## NBN (Nibrin) in Bos taurus

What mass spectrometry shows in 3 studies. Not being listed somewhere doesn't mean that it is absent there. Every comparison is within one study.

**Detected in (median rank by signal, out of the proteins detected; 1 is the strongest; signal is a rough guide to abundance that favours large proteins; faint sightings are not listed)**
* submandibular gland | rank 1700 of 3100 (1 study)
* testis | rank 2300 of 4400 (1 study)
* myoblasts | rank 2800 of 4800 (1 study)